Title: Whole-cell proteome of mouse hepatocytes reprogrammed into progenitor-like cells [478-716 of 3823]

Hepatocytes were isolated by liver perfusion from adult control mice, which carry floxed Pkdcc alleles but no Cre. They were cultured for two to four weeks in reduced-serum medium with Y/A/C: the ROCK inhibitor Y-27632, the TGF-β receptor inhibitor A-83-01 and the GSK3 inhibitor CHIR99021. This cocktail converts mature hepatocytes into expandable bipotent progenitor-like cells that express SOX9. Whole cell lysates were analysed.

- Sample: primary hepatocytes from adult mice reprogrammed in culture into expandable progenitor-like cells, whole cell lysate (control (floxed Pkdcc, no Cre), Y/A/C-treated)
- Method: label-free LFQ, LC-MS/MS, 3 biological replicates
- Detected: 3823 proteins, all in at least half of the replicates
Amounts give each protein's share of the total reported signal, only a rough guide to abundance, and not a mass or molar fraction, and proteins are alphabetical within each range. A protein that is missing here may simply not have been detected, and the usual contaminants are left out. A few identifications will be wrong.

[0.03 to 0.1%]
- Acad9 (Complex I assembly factor ACAD9, mitochondrial) [Q8JZN5]
- Acat2 (Acetyl-CoA acetyltransferase, cytosolic) [Q8CAY6]
- Acot13 (Acyl-coenzyme A thioesterase 13) [Q9CQR4]
- Ahnak2 [E9PYB0]
- Aimp1 (Aminoacyl tRNA synthase complex-interacting multifunctional protein 1) [P31230]
- Akr1b1 (Aldo-keto reductase family 1 member B1) [P45376]
- Akr1b10 (aldose reductase) [G5E895]
- Alcam (CD166 antigen) [Q61490]
- Anxa11 (Annexin A11) [P97384]
- Anxa7 (Annexin A7) [Q07076]
- Ap2a2 (AP-2 complex subunit alpha-2) [P17427]
- Arcn1 (Coatomer subunit delta) [Q5XJY5]
- Arpc4 (Actin-related protein 2/3 complex subunit 4) [P59999]
- Asl (Argininosuccinate lyase) [Q91YI0]
- Atp5f1d (ATP synthase F(1) complex subunit delta, mitochondrial) [Q9D3D9]
- Atp5me (ATP synthase F(0) complex subunit e, mitochondrial) [Q06185]
- Atp5mf (ATP synthase F(0) complex subunit f, mitochondrial) [P56135]
- Atp5pf (ATP synthase peripheral stalk subunit F6, mitochondrial) [P97450]
- Atp6v0d1 (V-type proton ATPase subunit d 1) [P51863]
- Atp6v1b2 (V-type proton ATPase subunit B, brain isoform) [P62814]
- Bcap31 (B-cell receptor-associated protein 31) [Q61335]
- Bloc1s5 (Biogenesis of lysosome-related organelles complex 1 subunit 5) [Q8R015]
- Bphl (Serine hydrolase BPHL) [Q8R164]
- C4b (Complement C4-B) [P01029]
- Capn2 (Calpain-2 catalytic subunit) [O08529]
- Capza2 (F-actin-capping protein subunit alpha-2) [P47754]
- Ckb (Creatine kinase B-type) [Q04447]
- Clic4 (Chloride intracellular channel protein 4) [Q9QYB1]
- Copb2 (Coatomer subunit beta') [O55029]
- Coro1b (Coronin-1B) [Q9WUM3]
- Crot (Peroxisomal carnitine O-octanoyltransferase) [Q9DC50]
- Ctps1 (CTP synthase 1) [P70698]
- Dctn2 (Dynactin subunit 2) [Q99KJ8]
- Ddb1 (DNA damage-binding protein 1) [Q3U1J4]
- Ddost (Dolichyl-diphosphooligosaccharide--protein glycosyltransferase 48 kDa subunit) [O54734]
- Ddt (D-dopachrome decarboxylase) [O35215]
- Dglucy (D-glutamate cyclase, mitochondrial) [Q8BH86]
- Dhx15 (ATP-dependent RNA helicase DHX15) [O35286]
- Dnm1l (Dynamin-1-like protein) [Q8K1M6]
- Dnm2 (Dynamin-2) [P39054]
- Dpp3 (Dipeptidyl peptidase 3) [Q99KK7]
- Dync1i2 (Cytoplasmic dynein 1 intermediate chain 2) [O88487]
- Eif3b (Eukaryotic translation initiation factor 3 subunit B) [Q8JZQ9]
- Eif3c (Eukaryotic translation initiation factor 3 subunit C) [Q8R1B4]
- Eif4a3 (Eukaryotic initiation factor 4A-III) [Q91VC3]
- Eif4g1 (Eukaryotic translation initiation factor 4 gamma 1) [Q6NZJ6]
- Erlin2 (Erlin-2) [Q8BFZ9]
- Farsb (Phenylalanine--tRNA ligase beta subunit) [Q9WUA2]
- Fbln2 (Fibulin-2) [P37889]
- Fkbp4 (Peptidyl-prolyl cis-trans isomerase FKBP4) [P30416]
- Flnc (Filamin-C) [Q8VHX6]
- G3bp1 (Ras GTPase-activating protein-binding protein 1) [P97855]
- Gaa (Lysosomal alpha-glucosidase) [P70699]
- Gatd3 (Glutamine amidotransferase-like class 1 domain-containing protein 3, mitochondrial) [Q9D172]
- Glod4 (Glyoxalase domain-containing protein 4) [Q9CPV4]
- Gm20425 [E9Q035]
- Gnai2 (Guanine nucleotide-binding protein G(i) subunit alpha-2) [P08752]
- Gpd2 (Glycerol-3-phosphate dehydrogenase, mitochondrial) [Q64521]
- Gpt2 (Alanine aminotransferase 2) [Q8BGT5]
- Gss (Glutathione synthetase) [P51855]
- Gstm2 (Glutathione S-transferase Mu 2) [P15626]
- H1-4 (Histone H1.4) [P43274]
- Hdgf (Hepatoma-derived growth factor) [P51859]
- Hibch (3-hydroxyisobutyryl-CoA hydrolase, mitochondrial) [Q8QZS1]
- Hint1 (Adenosine 5'-monophosphoramidase HINT1) [P70349]
- Hnrnpa0 (Heterogeneous nuclear ribonucleoprotein A0) [Q9CX86]
- Hnrnpab (Heterogeneous nuclear ribonucleoprotein A/B) [Q99020]
- Hnrnph1 (Heterogeneous nuclear ribonucleoprotein H) [O35737]
- Igf2r (Cation-independent mannose-6-phosphate receptor) [Q07113]
- Impa1 (Inositol monophosphatase 1) [O55023]
- Kars1 (Lysine--tRNA ligase) [Q99MN1]
- Khsrp (Far upstream element-binding protein 2) [Q3U0V1]
- Kif5b (Kinesin-1 heavy chain) [Q61768]
- Lgals3 (Galectin-3) [P16110]
- Lima1 (LIM domain and actin-binding protein 1) [Q9ERG0]
- Lmcd1 (LIM and cysteine-rich domains protein 1) [Q8VEE1]
- Lmnb2 (Lamin-B2) [P21619]
- Lrp1 (Prolow-density lipoprotein receptor-related protein 1) [Q91ZX7]
- Map4 (Microtubule-associated protein 4) [P27546]
- Mapk3 (Mitogen-activated protein kinase 3) [Q63844]
- Mars1 (Methionine--tRNA ligase, cytoplasmic) [Q68FL6]
- Matr3 (Matrin-3) [Q8K310]
- Mccc2 (Methylcrotonoyl-CoA carboxylase beta chain, mitochondrial) [Q3ULD5]
- Mfge8 (Lactadherin) [P21956]
- Mthfd1 (C-1-tetrahydrofolate synthase, cytoplasmic) [Q922D8]
- Mybbp1a (Myb-binding protein 1A) [Q7TPV4]
- Myo1c (Unconventional myosin-Ic) [Q9WTI7]
- Nipsnap2 (Protein NipSnap homolog 2) [O55126]
- Nit2 (Omega-amidase NIT2) [Q9JHW2]
- Nop56 (Nucleolar protein 56) [Q9D6Z1]
- Nop58 (Nucleolar protein 58) [Q6DFW4]
- Nsfl1c (NSFL1 cofactor p47) [Q9CZ44]
- Numa1 (Nuclear mitotic apparatus protein 1) [E9Q7G0]
- Oat (Ornithine aminotransferase, mitochondrial) [P29758]
- Opa1 (Dynamin-like GTPase OPA1, mitochondrial) [P58281]
- Pacsin2 (Protein kinase C and casein kinase substrate in neurons protein 2) [Q9WVE8]
- Pafah1b3 (Platelet-activating factor acetylhydrolase IB subunit alpha1) [Q61205]
- Pdlim7 (PDZ and LIM domain protein 7) [Q3TJD7]
- Pklr (Pyruvate kinase PKLR) [P53657]
- Plin3 (Perilipin-3) [Q9DBG5]
- Ppa1 (Inorganic pyrophosphatase) [Q9D819]
- Ppt1 (Palmitoyl-protein thioesterase 1) [O88531]
- Prep (Prolyl endopeptidase) [Q9QUR6]
- Prmt1 (Protein arginine N-methyltransferase 1) [Q9JIF0]
- Psma4 (Proteasome subunit alpha type-4) [Q9R1P0]
- Psma5 (Proteasome subunit alpha type-5) [Q9Z2U1]
- Psma6 (Proteasome subunit alpha type-6) [Q9QUM9]
- Psma7 (Proteasome subunit alpha type-7) [Q9Z2U0]
- Psmb1 (Proteasome subunit beta type-1) [O09061]
- Psmc2 (26S proteasome regulatory subunit 7) [P46471]
- Psmc3 (26S proteasome regulatory subunit 6A) [O88685]
- Psmc4 (26S proteasome regulatory subunit 6B) [P54775]
- Psmd13 (26S proteasome non-ATPase regulatory subunit 13) [Q9WVJ2]
- Psmd6 (26S proteasome non-ATPase regulatory subunit 6) [Q99JI4]
- Ptges3 (Prostaglandin E synthase 3) [Q9R0Q7]
- Qars1 (Glutamine--tRNA ligase) [Q8BML9]
- Rab7a (Ras-related protein Rab-7a) [P51150]
- Rac1/Rac3 (Ras-related C3 botulinum toxin substrate 1) [P63001]
- Rad23b (UV excision repair protein RAD23 homolog B) [P54728]
- Ranbp1 (Ran-specific GTPase-activating protein) [P34022]
- Rhoa (Transforming protein RhoA) [Q9QUI0]
- Rida (2-iminobutanoate/2-iminopropanoate deaminase) [P52760]
- Rpl10a (Large ribosomal subunit protein uL1) [P53026]
- Rpl12 (Large ribosomal subunit protein uL11) [P35979]
- Rpl14 (Large ribosomal subunit protein eL14) [Q9CR57]
- Rpl18a (Large ribosomal subunit protein eL20) [P62717]
- Rpl21 (Large ribosomal subunit protein eL21) [O09167]
- Rpl23 (Large ribosomal subunit protein uL14) [P62830]
- Rpl28 (Large ribosomal subunit protein eL28) [P41105]
- Rpl30 (Large ribosomal subunit protein eL30) [P62889]
- Rpl35 (Large ribosomal subunit protein uL29) [Q6ZWV7]
- Rpl37a (Large ribosomal subunit protein eL43) [P61514]
- Rpl9 (Large ribosomal subunit protein uL6) [P51410]
- Rplp1 (Large ribosomal subunit protein P1) [P47955]
- Rps10 (Small ribosomal subunit protein eS10) [P63325]
- Rps14 (Small ribosomal subunit protein uS11) [P62264]
- Rps15 (Small ribosomal subunit protein uS19) [P62843]
- Rps15a (Small ribosomal subunit protein uS8) [P62245]
- Rps5 (Small ribosomal subunit protein uS7) [P97461]
- S100a11 (Protein S100-A11) [P50543]
- Sec31a (Protein transport protein Sec31A) [Q3UPL0]
- Septin2 (Septin-2) [P42208]
- Septin9 (Septin-9) [Q80UG5]
- Sh3bgrl (Adapter Sh3bgrl) [Q9JJU8]
- Slc25a1 (Tricarboxylate transport protein, mitochondrial) [Q8JZU2]
- Slc25a11 (Mitochondrial 2-oxoglutarate/malate carrier protein) [Q9CR62]
- Slc25a20 (Mitochondrial carnitine/acylcarnitine carrier protein) [Q9Z2Z6]
- Slc3a2 (Amino acid transporter heavy chain SLC3A2) [P10852]
- Snrnp200 (U5 small nuclear ribonucleoprotein 200 kDa helicase) [Q6P4T2]
- Srsf1 (Serine/arginine-rich splicing factor 1) [Q6PDM2]
- Srsf2 (Serine/arginine-rich splicing factor 2) [Q62093]
- Srsf7 (Serine/arginine-rich splicing factor 7) [Q8BL97]
- Ssr4 (Translocon-associated protein subunit delta) [Q62186]
- Strap (Serine-threonine kinase receptor-associated protein) [Q9Z1Z2]
- Stt3a (Dolichyl-diphosphooligosaccharide--protein glycosyltransferase subunit STT3A) [P46978]
- Syncrip (Heterogeneous nuclear ribonucleoprotein Q) [Q7TMK9]
- Thop1 (Thimet oligopeptidase) [Q8C1A5]
- Timm13 (Mitochondrial import inner membrane translocase subunit Tim13) [P62075]
- Timm50 (Mitochondrial import inner membrane translocase subunit TIM50) [Q9D880]
- Tpm3 (Tropomyosin alpha-3 chain) [P21107]
- Tpr (Nucleoprotein TPR) [F6ZDS4]
- Tpt1 (Translationally-controlled tumor protein) [P63028]
- Tst (Thiosulfate sulfurtransferase) [P52196]
- Twf1 (Twinfilin-1) [Q91YR1]
- Txnl1 (Thioredoxin-like protein 1) [Q8CDN6]
- Ube2v2 (Ubiquitin-conjugating enzyme E2 variant 2) [Q9D2M8]
- Uggt1 (UDP-glucose:glycoprotein glucosyltransferase 1) [Q6P5E4]
- Usp5 (Ubiquitin carboxyl-terminal hydrolase 5) [P56399]
- Utrn (Utrophin) [E9Q6R7]
- Vwa8 (von Willebrand factor A domain-containing protein 8) [Q8CC88]

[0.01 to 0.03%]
- Aacs (Acetoacetyl-CoA synthetase) [Q9D2R0]
- Acox1 (Peroxisomal acyl-coenzyme A oxidase 1) [Q9R0H0]
- Acsl1 (Long-chain-fatty-acid--CoA ligase 1) [P41216]
- Acsl4 (Long-chain-fatty-acid--CoA ligase 4) [Q9QUJ7]
- Aldh3a2 (Aldehyde dehydrogenase family 3 member A2) [P47740]
- Asns (Asparagine synthetase [glutamine-hydrolyzing]) [Q61024]
- Bzw1 (eIF5-mimic protein 2) [Q9CQC6]
- Cd2ap (CD2-associated protein) [Q9JLQ0]
- Cdc42 (Cell division control protein 42 homolog) [P60766]
- Cdh1 (Cadherin-1) [P09803]
- Ces2e (Pyrethroid hydrolase Ces2e) [Q8BK48]
- Cox5a (Cytochrome c oxidase subunit 5A, mitochondrial) [P12787]
- Cpt1a (Carnitine O-palmitoyltransferase 1, liver isoform) [P97742]
- Cpt2 (Carnitine O-palmitoyltransferase 2, mitochondrial) [P52825]
- Csrp1 (Cysteine and glycine-rich protein 1) [P97315]
- Dnpep (Aspartyl aminopeptidase) [Q9Z2W0]
- Dsp (Desmoplakin) [E9Q557]
- Eftud2 (116 kDa U5 small nuclear ribonucleoprotein component) [O08810]
- Eif2s1 (Eukaryotic translation initiation factor 2 subunit 1) [Q6ZWX6]
- Eif2s2 (Eukaryotic translation initiation factor 2 subunit 2) [Q99L45]
- Eif3i (Eukaryotic translation initiation factor 3 subunit I) [Q9QZD9]
- Ezr (Ezrin) [P26040]
- Farp1 (FERM, ARHGEF and pleckstrin domain-containing protein 1) [F8VPU2]
- Fkbp3 (Peptidyl-prolyl cis-trans isomerase FKBP3) [Q62446]
- FRRS1 (Ferric-chelate reductase 1) [Q8K385]
- G6pdx (Glucose-6-phosphate 1-dehydrogenase X) [Q00612]
- Gdi1 (Rab GDP dissociation inhibitor alpha) [P50396]
- Glrx3 (Glutaredoxin-3) [Q9CQM9]
- Gm2a (Ganglioside GM2 activator) [Q60648]
- Gpd1 (Glycerol-3-phosphate dehydrogenase [NAD(+)], cytoplasmic) [P13707]
- Grpel1 (GrpE protein homolog 1, mitochondrial) [Q99LP6]
- Gulo (L-gulonolactone oxidase) [P58710]
- Hibadh (3-hydroxyisobutyrate dehydrogenase, mitochondrial) [Q99L13]
- Hp1bp3 (Heterochromatin protein 1-binding protein 3) [Q3TEA8]
- Hsd17b12 (Very-long-chain 3-oxoacyl-CoA reductase) [O70503]
- Ide (Insulin-degrading enzyme) [Q9JHR7]
- Ivd (Isovaleryl-CoA dehydrogenase, mitochondrial) [Q9JHI5]
- Lrrc59 (Leucine-rich repeat-containing protein 59) [Q922Q8]
- Marcks (Myristoylated alanine-rich C-kinase substrate) [P26645]
- Naxe (NAD(P)H-hydrate epimerase) [Q8K4Z3]
- Ola1 (Obg-like ATPase 1) [Q9CZ30]
- Pc (Pyruvate carboxylase, mitochondrial) [Q05920]
- Pcca (Propionyl-CoA carboxylase alpha chain, mitochondrial) [Q91ZA3]
- Pccb (Propionyl-CoA carboxylase beta chain, mitochondrial) [Q99MN9]
- Pfkl (ATP-dependent 6-phosphofructokinase, liver type) [P12382]
- Ppp2cb (Serine/threonine-protein phosphatase 2A catalytic subunit beta isoform) [P62715]
- Psmb6 (Proteasome subunit beta type-6) [Q60692]
- Psmd12 (26S proteasome non-ATPase regulatory subunit 12) [Q9D8W5]
- Psmd3 (26S proteasome non-ATPase regulatory subunit 3) [P14685]
- Psmd5 (26S proteasome non-ATPase regulatory subunit 5) [Q8BJY1]
- Ptgr1 (Prostaglandin reductase 1) [Q91YR9]
- Rab11b/Rab11a (Ras-related protein Rab-11B) [P46638]
- Rbm3 (RNA-binding protein 3) [O89086]
- Rpl26 (Large ribosomal subunit protein uL24) [P61255]
- Rps17 (Small ribosomal subunit protein eS17) [P63276]
- Rps24 (Small ribosomal subunit protein eS24) [P62849]
- Rrbp1 (Ribosome-binding protein 1) [Q99PL5]
- Sardh (Sarcosine dehydrogenase, mitochondrial) [Q99LB7]
- Sfxn1 (Sideroflexin-1) [Q99JR1]
- Slc25a12 (Electrogenic aspartate/glutamate antiporter SLC25A12, mitochondrial) [Q8BH59]
- Snx2 (Sorting nexin-2) [Q9CWK8]
- Tardbp (TAR DNA-binding protein 43) [Q921F2]
- Tecr (Very-long-chain enoyl-CoA reductase) [Q9CY27]
- Tjp2 (Tight junction protein 2) [Q9Z0U1]
- Tmed10 (Transmembrane emp24 domain-containing protein 10) [Q9D1D4]
- Tmt1a (Methyltransferase like 7A1) [Q8C6B0]
- Tubb2a (Tubulin beta-2A chain) [Q7TMM9]
- Vps29 (Vacuolar protein sorting-associated protein 29) [Q9QZ88]
- Vwa5a (von Willebrand factor A domain-containing protein 5A) [Q99KC8]